== Protein abundance in cultured human cells by TMT-labelled whole-proteome analysis [1-484 of 5816] ==

Whole-cell lysates of cultured human cells were digested, labelled with isobaric TMTpro tags, pooled and fractionated by high-pH reversed-phase chromatography before mass spectrometry. The cells came from a total proteome experiment within a study of the Deltex family of E3 ubiquitin ligases, which can attach ubiquitin to ADP-ribose. The channels are combined here to describe what these cells contain rather than any difference between conditions.

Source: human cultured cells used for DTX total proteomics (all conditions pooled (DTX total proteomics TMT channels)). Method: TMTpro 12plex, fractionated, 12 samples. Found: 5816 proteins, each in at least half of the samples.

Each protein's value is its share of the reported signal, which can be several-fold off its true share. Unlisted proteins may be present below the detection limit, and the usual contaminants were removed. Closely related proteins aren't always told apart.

1. ACTB [P60709]	5600 ppm
2. EEF2 [P13639]	4900 ppm
3. HSPA8 [P11142]	4800 ppm
4. ENO1 [P06733]	4300 ppm
5. HSP90AB1 [P08238]	4000 ppm
6. H1-4 [P10412]	3600 ppm
7. TUBA1B/TUBA4A [P68363]	3300 ppm
8. GAPDH [P04406]	3300 ppm
9. DYNC1H1 [Q14204]	3000 ppm
10. FASN [P49327]	3000 ppm
11. PRKDC [P78527]	2900 ppm
12. PKM [P14618]	2900 ppm
13. NCL [P19338]	2900 ppm
14. EEF1A1/EEF1A1P5 [P68104]	2800 ppm
15. VIM [P08670]	2800 ppm
16. FLNA [P21333]	2700 ppm
17. MYH9 [P35579]	2600 ppm
18. HSPD1 [P10809]	2600 ppm
19. PARP1 [P09874]	2600 ppm
20. EIF4A1 [P60842]	2500 ppm
21. HSPA1B/HSPA1A [P0DMV9]	2500 ppm
22. TUBB4B [P68371]	2400 ppm
23. EPRS1 [P07814]	2400 ppm
24. H4C1 [P62805]	2400 ppm
25. PPIA [P62937]	2400 ppm
26. HNRNPA2B1 [P22626]	2300 ppm
27. NPM1 [P06748]	2300 ppm
28. HNRNPU [Q00839]	2300 ppm
29. HNRNPC [P07910]	2200 ppm
30. HNRNPA1/HNRNPA1L3 [P09651]	2200 ppm
31. CLTC [Q00610]	2200 ppm
32. HSP90AA1 [P07900]	2100 ppm
33. MKI67 [P46013]	2100 ppm
34. HNRNPM [P52272]	2100 ppm
35. SPTAN1 [Q13813]	2000 ppm
36. ALDOA [P04075]	2000 ppm
37. NONO [Q15233]	2000 ppm
38. HSPA5 [P11021]	1900 ppm
39. DDX21 [Q9NR30]	1800 ppm
40. LDHB [P07195]	1800 ppm
41. LMNB1 [P20700]	1800 ppm
42. YWHAE [P62258]	1800 ppm
43. SNRNP200 [O75643]	1700 ppm
44. LRPPRC [P42704]	1700 ppm
45. HSPA9 [P38646]	1700 ppm
46. RPS27A/UBB/UBC [P62979]	1700 ppm
47. CCT4 [P50991]	1700 ppm
48. HSPA4 [P34932]	1700 ppm
49. PRPF8 [Q6P2Q9]	1700 ppm
50. KHSRP [Q92945]	1700 ppm
51. PRDX1 [Q06830]	1700 ppm
52. SF3B1 [O75533]	1700 ppm
53. CCT8 [P50990]	1700 ppm
54. DHX9 [Q08211]	1600 ppm
55. EIF4G1 [Q04637]	1600 ppm
56. TOP2A [P11388]	1600 ppm
57. FLNB [O75369]	1600 ppm
58. DDX5 [P17844]	1600 ppm
59. H2BC13/H2BC1 [Q99880]	1600 ppm
60. SFPQ [P23246]	1600 ppm
61. ACLY [P53396]	1500 ppm
62. RRBP1 [Q9P2E9]	1500 ppm
63. SUPT16H [Q9Y5B9]	1500 ppm
64. ACTN4 [O43707]	1500 ppm
65. SERBP1 [Q8NC51]	1500 ppm
66. TPR [P12270]	1500 ppm
67. TLN1 [Q9Y490]	1500 ppm
68. SPTBN1 [Q01082]	1500 ppm
69. PGK1 [P00558]	1500 ppm
70. HNRNPA3 [P51991]	1500 ppm
71. EIF3A [Q14152]	1500 ppm
72. HNRNPL [P14866]	1500 ppm
73. HSP90B1 [P14625]	1400 ppm
74. ILF3 [Q12906]	1400 ppm
75. RBMX [P38159]	1400 ppm
76. CCT7 [Q99832]	1400 ppm
77. STIP1 [P31948]	1400 ppm
78. IMMT [Q16891]	1400 ppm
79. NME1 [P15531]	1400 ppm
80. ATP5F1A [P25705]	1400 ppm
81. CCT3 [P49368]	1300 ppm
82. CKAP5 [Q14008]	1300 ppm
83. PABPC1/PABPC3 [P11940]	1300 ppm
84. RANBP2 [P49792]	1300 ppm
85. VCP [P55072]	1300 ppm
86. CCT5 [P48643]	1300 ppm
87. ATP1A1 [P05023]	1300 ppm
88. UBA1 [P22314]	1300 ppm
89. IGF2BP1 [Q9NZI8]	1300 ppm
90. XRCC6 [P12956]	1300 ppm
91. SND1 [Q7KZF4]	1300 ppm
92. PDIA4 [P13667]	1300 ppm
93. MYH10 [P35580]	1300 ppm
94. P4HB [P07237]	1300 ppm
95. HNRNPD [Q14103]	1300 ppm
96. GART [P22102]	1300 ppm
97. CA2 [P00918]	1300 ppm
98. MDN1 [Q9NU22]	1300 ppm
99. RPS11 [P62280]	1300 ppm
100. RPS3 [P23396]	1200 ppm
101. CSE1L [P55060]	1200 ppm
102. HNRNPH1 [P31943]	1200 ppm
103. RPL5 [P46777]	1200 ppm
104. CFL1 [P23528]	1200 ppm
105. TCOF1 [Q13428]	1200 ppm
106. SMC1A [Q14683]	1200 ppm
107. MATR3 [P43243]	1200 ppm
108. NUMA1 [Q14980]	1200 ppm
109. SMC2 [O95347]	1200 ppm
110. TRIM28 [Q13263]	1200 ppm
111. GCN1 [Q92616]	1200 ppm
112. RPL3 [P39023]	1200 ppm
113. SYNCRIP [O60506]	1200 ppm
114. GTF2I [P78347]	1200 ppm
115. TKT [P29401]	1100 ppm
116. PTBP1 [P26599]	1100 ppm
117. CCT2 [P78371]	1100 ppm
118. MAP4 [P27816]	1100 ppm
119. HSPE1 [P61604]	1100 ppm
120. YARS1 [P54577]	1100 ppm
121. LDHA [P00338]	1100 ppm
122. ATP5F1B [P06576]	1100 ppm
123. SF3B3 [Q15393]	1100 ppm
124. EEF1G [P26641]	1100 ppm
125. HSPH1 [Q92598]	1100 ppm
126. TPI1 [P60174]	1100 ppm
127. PDCD11 [Q14690]	1100 ppm
128. PLS3 [P13797]	1100 ppm
129. EIF3C/EIF3CL [Q99613]	1100 ppm
130. PA2G4 [Q9UQ80]	1100 ppm
131. CAD [P27708]	1100 ppm
132. MCM4 [P33991]	1100 ppm
133. DDB1 [Q16531]	1100 ppm
134. RPL7A [P62424]	1100 ppm
135. XRCC5 [P13010]	1100 ppm
136. AHCY [P23526]	1000 ppm
137. YWHAZ [P63104]	1000 ppm
138. CHD4 [Q14839]	1000 ppm
139. SMC3 [Q9UQE7]	1000 ppm
140. CKB [P12277]	1000 ppm
141. MTHFD1 [P11586]	1000 ppm
142. AARS1 [P49588]	1000 ppm
143. KTN1 [Q86UP2]	1000 ppm
144. RPL4 [P36578]	1000 ppm
145. MCM3 [P25205]	990 ppm
146. TRAP1 [Q12931]	990 ppm
147. IMPDH2 [P12268]	990 ppm
148. MSN [P26038]	990 ppm
149. HNRNPDL [O14979]	990 ppm
150. CACYBP [Q9HB71]	980 ppm
151. PDCD6IP [Q8WUM4]	980 ppm
152. MCM5 [P33992]	970 ppm
153. GPI [P06744]	970 ppm
154. VDAC1 [P21796]	960 ppm
155. IARS1 [P41252]	960 ppm
156. MCM7 [P33993]	950 ppm
157. NUDC [Q9Y266]	950 ppm
158. DDX17 [Q92841]	940 ppm
159. CCT6A [P40227]	940 ppm
160. RPS2 [P15880]	940 ppm
161. RPS10/RPS10P5 [P46783]	940 ppm
162. PGAM1 [P18669]	930 ppm
163. SF3B2 [Q13435]	930 ppm
164. SMC4 [Q9NTJ3]	920 ppm
165. RPS19 [P39019]	920 ppm
166. RUVBL2 [Q9Y230]	920 ppm
167. RSL1D1 [O76021]	920 ppm
168. CAND1 [Q86VP6]	910 ppm
169. PDIA3 [P30101]	910 ppm
170. PAICS [P22234]	910 ppm
171. TMPO [P42166]	910 ppm
172. RACK1 [P63244]	910 ppm
173. VCL [P18206]	900 ppm
174. TFRC [P02786]	900 ppm
175. SF3A1 [Q15459]	900 ppm
176. RPL13 [P26373]	900 ppm
177. SSB [P05455]	900 ppm
178. MCM2 [P49736]	900 ppm
179. PRPF6 [O94906]	890 ppm
180. DARS1 [P14868]	890 ppm
181. RPL10A [P62906]	890 ppm
182. TARS1 [P26639]	890 ppm
183. ATIC [P31939]	890 ppm
184. SRRM2 [Q9UQ35]	880 ppm
185. HNRNPK [P61978]	880 ppm
186. HSPA4L [O95757]	880 ppm
187. COPA [P53621]	880 ppm
188. NASP [P49321]	880 ppm
189. FKBP4 [Q02790]	870 ppm
190. LARS1 [Q9P2J5]	870 ppm
191. RPL7 [P18124]	870 ppm
192. RPL6 [Q02878]	870 ppm
193. PPIB [P23284]	870 ppm
194. RPS8 [P62241]	870 ppm
195. DDX1 [Q92499]	870 ppm
196. NOLC1 [Q14978]	860 ppm
197. PLEC [Q15149]	860 ppm
198. PHGDH [O43175]	860 ppm
199. MCM6 [Q14566]	860 ppm
200. PRRC2C [Q9Y520]	860 ppm
201. DDX18 [Q9NVP1]	860 ppm
202. SMARCA5 [O60264]	850 ppm
203. RPL36A [P83881]	850 ppm
204. DSP [P15924]	850 ppm
205. DDX3X/DDX3Y [O00571]	840 ppm
206. EFTUD2 [Q15029]	840 ppm
207. NUP93 [Q8N1F7]	840 ppm
208. TOP1 [P11387]	840 ppm
209. RPS6 [P62753]	830 ppm
210. IPO5 [O00410]	830 ppm
211. RPS3A [P61247]	830 ppm
212. RPL17 [P18621]	830 ppm
213. GMPS [P49915]	820 ppm
214. TCP1 [P17987]	820 ppm
215. HCFC1 [P51610]	820 ppm
216. PFN1 [P07737]	820 ppm
217. RPN1 [P04843]	810 ppm
218. AK2 [P54819]	810 ppm
219. RUVBL1 [Q9Y265]	810 ppm
220. HUWE1 [Q7Z6Z7]	810 ppm
221. PYGL [P06737]	800 ppm
222. NSF [P46459]	800 ppm
223. CTTN [Q14247]	800 ppm
224. PHB2 [Q99623]	800 ppm
225. DDX46 [Q7L014]	800 ppm
226. THRAP3 [Q9Y2W1]	800 ppm
227. TUFM [P49411]	800 ppm
228. KIF5B [P33176]	800 ppm
229. DCTN1 [Q14203]	800 ppm
230. EIF3B [P55884]	790 ppm
231. HMGB1/HMGB1P1 [P09429]	790 ppm
232. YBX1 [P67809]	790 ppm
233. MYBBP1A [Q9BQG0]	790 ppm
234. RPS4X [P62701]	790 ppm
235. NUP205 [Q92621]	790 ppm
236. SLC25A5 [P05141]	780 ppm
237. HDLBP [Q00341]	780 ppm
238. EIF5A/EIF5AL1/EIF5A2 [P63241]	780 ppm
239. MDH2 [P40926]	780 ppm
240. RPS9 [P46781]	770 ppm
241. CDC5L [Q99459]	770 ppm
242. EIF4G2 [P78344]	770 ppm
243. RPL8 [P62917]	770 ppm
244. ILF2 [Q12905]	770 ppm
245. EIF5B [O60841]	770 ppm
246. RAD50 [Q92878]	760 ppm
247. PSMD2 [Q13200]	760 ppm
248. SSRP1 [Q08945]	760 ppm
249. SLC3A2 [P08195]	760 ppm
250. LMNB2 [Q03252]	760 ppm
251. SAFB2 [Q14151]	760 ppm
252. CSDE1 [O75534]	750 ppm
253. RPL23A [P62750]	750 ppm
254. ACIN1 [Q9UKV3]	750 ppm
255. POLR2A [P24928]	750 ppm
256. BCLAF1 [Q9NYF8]	750 ppm
257. UBTF [P17480]	750 ppm
258. GDI2 [P50395]	750 ppm
259. IRS4 [O14654]	740 ppm
260. MTREX [P42285]	740 ppm
261. CKAP4 [Q07065]	740 ppm
262. KPNB1 [Q14974]	740 ppm
263. FUBP1 [Q96AE4]	740 ppm
264. NPEPPS [P55786]	740 ppm
265. RPLP2 [P05387]	730 ppm
266. PPA1 [Q15181]	730 ppm
267. EIF2S3/EIF2S3B [P41091]	730 ppm
268. RAN [P62826]	730 ppm
269. SRRT [Q9BXP5]	730 ppm
270. PSIP1 [O75475]	730 ppm
271. EIF4B [P23588]	720 ppm
272. DHX15 [O43143]	720 ppm
273. UPF1 [Q92900]	720 ppm
274. DHX30 [Q7L2E3]	720 ppm
275. XPO1 [O14980]	720 ppm
276. VARS1 [P26640]	720 ppm
277. UBAP2L [Q14157]	720 ppm
278. FBL [P22087]	710 ppm
279. ADAR [P55265]	710 ppm
280. TPM4 [P67936]	710 ppm
281. PSMD1 [Q99460]	710 ppm
282. RAB1A [P62820]	710 ppm
283. HEATR1 [Q9H583]	710 ppm
284. PRPF19 [Q9UMS4]	710 ppm
285. STRAP [Q9Y3F4]	710 ppm
286. RBM14 [Q96PK6]	710 ppm
287. VDAC2 [P45880]	710 ppm
288. PRPF40A [O75400]	700 ppm
289. EIF2S2 [P20042]	700 ppm
290. RARS1 [P54136]	700 ppm
291. NAT10 [Q9H0A0]	700 ppm
292. THOC2 [Q8NI27]	700 ppm
293. STAU1 [O95793]	700 ppm
294. GANAB [Q14697]	700 ppm
295. PUF60 [Q9UHX1]	700 ppm
296. DNMT1 [P26358]	700 ppm
297. MTHFD1L [Q6UB35]	700 ppm
298. PCNA [P12004]	690 ppm
299. TXLNA [P40222]	690 ppm
300. UTP20 [O75691]	690 ppm
301. EIF4A3 [P38919]	690 ppm
302. KARS1 [Q15046]	690 ppm
303. ALYREF [Q86V81]	680 ppm
304. HNRNPR [O43390]	680 ppm
305. RPL13A [P40429]	680 ppm
306. PHB1 [P35232]	680 ppm
307. RPS16 [P62249]	680 ppm
308. TUBB [P07437]	670 ppm
309. MSH6 [P52701]	670 ppm
310. RANGAP1 [P46060]	670 ppm
311. NAA15 [Q9BXJ9]	670 ppm
312. UTP14A [Q9BVJ6]	670 ppm
313. NEFM [P07197]	670 ppm
314. SOD1 [P00441]	670 ppm
315. GEMIN5 [Q8TEQ6]	670 ppm
316. ALDH18A1 [P54886]	670 ppm
317. SMARCC1 [Q92922]	670 ppm
318. NOP2 [P46087]	660 ppm
319. CALR [P27797]	660 ppm
320. MTA2 [O94776]	660 ppm
321. LAP3 [P28838]	660 ppm
322. DIS3 [Q9Y2L1]	660 ppm
323. EIF3D [O15371]	660 ppm
324. SLC25A3 [Q00325]	660 ppm
325. ABCF1 [Q8NE71]	660 ppm
326. SAE1 [Q9UBE0]	660 ppm
327. PCBP2 [Q15366]	660 ppm
328. ABCF2 [Q9UG63]	650 ppm
329. PFAS [O15067]	650 ppm
330. PRKCSH [P14314]	650 ppm
331. H3C15/H3-4/H3C1/… [Q71DI3]	650 ppm
332. LTA4H [P09960]	650 ppm
333. EPB41L2 [O43491]	640 ppm
334. SRSF6 [Q13247]	640 ppm
335. RPS25 [P62851]	640 ppm
336. SHMT2 [P34897]	640 ppm
337. U2SURP [O15042]	640 ppm
338. RPA1 [P27694]	640 ppm
339. CCAR2 [Q8N163]	640 ppm
340. PNN [Q9H307]	640 ppm
341. EIF3G [O75821]	640 ppm
342. PSAT1 [Q9Y617]	640 ppm
343. HYOU1 [Q9Y4L1]	630 ppm
344. MDH1 [P40925]	630 ppm
345. CS [O75390]	630 ppm
346. RPL19 [P84098]	630 ppm
347. HNRNPA0 [Q13151]	630 ppm
348. EIF3L [Q9Y262]	630 ppm
349. H2BC21/H2BC3/H2BC17/… [Q16778]	630 ppm
350. PSMC3 [P17980]	630 ppm
351. RPL12 [P30050]	630 ppm
352. CAPRIN1 [Q14444]	630 ppm
353. CUL4B [Q13620]	630 ppm
354. G3BP1 [Q13283]	630 ppm
355. RPLP0/RPLP0P6 [P05388]	630 ppm
356. ATP2A2 [P16615]	620 ppm
357. AIFM1 [O95831]	620 ppm
358. BCAP31 [P51572]	620 ppm
359. HSD17B10 [Q99714]	620 ppm
360. CANX [P27824]	620 ppm
361. PSMD11 [O00231]	620 ppm
362. COPB2 [P35606]	620 ppm
363. ATAD3B [Q5T9A4]	610 ppm
364. PMPCA [Q10713]	610 ppm
365. DEK [P35659]	610 ppm
366. ANXA6 [P08133]	610 ppm
367. GTPBP4 [Q9BZE4]	610 ppm
368. CBX3 [Q13185]	610 ppm
369. PDIA6 [Q15084]	610 ppm
370. RBM28 [Q9NW13]	610 ppm
371. ST13/ST13P5/ST13P4 [P50502]	610 ppm
372. CUL1 [Q13616]	600 ppm
373. ARHGDIA [P52565]	600 ppm
374. SON [P18583]	600 ppm
375. SRP72 [O76094]	600 ppm
376. GFM1 [Q96RP9]	600 ppm
377. LARP1 [Q6PKG0]	600 ppm
378. NOP56 [O00567]	600 ppm
379. RCC1 [P18754]	590 ppm
380. PPM1G [O15355]	590 ppm
381. ECPAS [Q5VYK3]	590 ppm
382. SRSF1 [Q07955]	590 ppm
383. BTF3 [P20290]	590 ppm
384. RPSA [P08865]	590 ppm
385. CLUH [O75153]	590 ppm
386. CIAPIN1 [Q6FI81]	580 ppm
387. ZC3H15 [Q8WU90]	580 ppm
388. PSMC1 [P62191]	580 ppm
389. HADHA [P40939]	580 ppm
390. AKR1B1 [P15121]	580 ppm
391. NNT [Q13423]	580 ppm
392. PABPC4 [Q13310]	570 ppm
393. HTATSF1 [O43719]	570 ppm
394. SDHA [P31040]	570 ppm
395. TOP2B [Q02880]	560 ppm
396. PSMD12 [O00232]	560 ppm
397. NKRF [O15226]	560 ppm
398. AKAP12 [Q02952]	560 ppm
399. PSMC4 [P43686]	560 ppm
400. EXOSC10 [Q01780]	560 ppm
401. DNAJA1 [P31689]	550 ppm
402. MSH2 [P43246]	550 ppm
403. TPX2 [Q9ULW0]	550 ppm
404. COPB1 [P53618]	550 ppm
405. IARS2 [Q9NSE4]	550 ppm
406. FXR1 [P51114]	550 ppm
407. ACAT1 [P24752]	550 ppm
408. RPL10 [P27635]	540 ppm
409. AGPS [O00116]	540 ppm
410. NSUN2 [Q08J23]	540 ppm
411. GSPT1 [P15170]	540 ppm
412. PGM1 [P36871]	540 ppm
413. SARS1 [P49591]	540 ppm
414. SMU1 [Q2TAY7]	540 ppm
415. BAZ1B [Q9UIG0]	540 ppm
416. TALDO1 [P37837]	540 ppm
417. WDR1 [O75083]	540 ppm
418. RIF1 [Q5UIP0]	540 ppm
419. QARS1 [P47897]	540 ppm
420. POLDIP3 [Q9BY77]	540 ppm
421. PSMA7 [O14818]	540 ppm
422. FH [P07954]	530 ppm
423. HNRNPUL2 [Q1KMD3]	530 ppm
424. ATXN2L [Q8WWM7]	530 ppm
425. SUPT6H [Q7KZ85]	530 ppm
426. RRM1 [P23921]	530 ppm
427. IQGAP1 [P46940]	530 ppm
428. PSMC5 [P62195]	530 ppm
429. CDC37 [Q16543]	530 ppm
430. TOMM70 [O94826]	530 ppm
431. GTF3C1 [Q12789]	530 ppm
432. ZFR [Q96KR1]	530 ppm
433. H2AX [P16104]	530 ppm
434. HK1 [P19367]	530 ppm
435. RBBP7 [Q16576]	530 ppm
436. ZNF638 [Q14966]	530 ppm
437. AP2A1 [O95782]	530 ppm
438. SLC25A13 [Q9UJS0]	520 ppm
439. CTPS1 [P17812]	520 ppm
440. USO1 [O60763]	520 ppm
441. PSMC2 [P35998]	520 ppm
442. TCERG1 [O14776]	520 ppm
443. DDX24 [Q9GZR7]	520 ppm
444. PRMT1 [Q99873]	520 ppm
445. NUP98 [P52948]	520 ppm
446. IPO7 [O95373]	520 ppm
447. RRP1B [Q14684]	520 ppm
448. EZR [P15311]	520 ppm
449. HSD17B4 [P51659]	520 ppm
450. PSMA1 [P25786]	520 ppm
451. ATP6V1A [P38606]	520 ppm
452. RBM26 [Q5T8P6]	510 ppm
453. GOT2 [P00505]	510 ppm
454. FUS [P35637]	510 ppm
455. PSMC6 [P62333]	510 ppm
456. FUBP3 [Q96I24]	510 ppm
457. RPL9 [P32969]	510 ppm
458. NOMO3/NOMO2 [P69849]	510 ppm
459. TAF15 [Q92804]	510 ppm
460. GLUD1/GLUD2 [P00367]	510 ppm
461. CNOT1 [A5YKK6]	510 ppm
462. MAT2A [P31153]	510 ppm
463. ABCE1 [P61221]	510 ppm
464. NOC3L [Q8WTT2]	510 ppm
465. MAPRE1 [Q15691]	510 ppm
466. HDGF [P51858]	510 ppm
467. SAFB [Q15424]	510 ppm
468. COX4I1 [P13073]	500 ppm
469. NOP14 [P78316]	500 ppm
470. BZW1 [Q7L1Q6]	500 ppm
471. SRSF3 [P84103]	500 ppm
472. DSG2 [Q14126]	500 ppm
473. MARS1 [P56192]	500 ppm
474. SRP68 [Q9UHB9]	500 ppm
475. ACO2 [Q99798]	500 ppm
476. LUC7L3 [O95232]	500 ppm
477. GARS1 [P41250]	500 ppm
478. RBM25 [P49756]	500 ppm
479. EIF3E [P60228]	500 ppm
480. PES1 [O00541]	500 ppm
481. HNRNPAB [Q99729]	490 ppm
482. RPS5 [P46782]	490 ppm
483. RPL11 [P62913]	490 ppm
484. LRRC59 [Q96AG4]	490 ppm

The most abundant proteins are typical of a proliferating cultured cell: cytoskeletal actin and tubulin, translation factors, chaperones, glycolytic enzymes, histones and hnRNP proteins. Ki-67 and the DNA-damage enzymes PARP1 and DNA-PKcs rank high, consistent with actively dividing cells. Values are each protein's share of the total signal, not absolute amounts.